**Sus scrofa XP_005656086.1 (F-actin-capping protein subunit beta isoform X2)**

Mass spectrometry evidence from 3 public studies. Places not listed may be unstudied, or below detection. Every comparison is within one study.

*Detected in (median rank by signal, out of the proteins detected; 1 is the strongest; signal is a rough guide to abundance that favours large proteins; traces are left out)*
muscle satellite cells — #220 of 2700 (1 study)
skeletal muscle (upper arm) — #220 of 1600 (1 study)
skeletal muscle (thigh) — #240 of 1700 (1 study)
heart — #330 of 1700 (1 study)

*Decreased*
DMD exon 52 deletion vs wild type, 4 months old [skeletal muscle of domestic pigs]: 1.6-fold (n=4)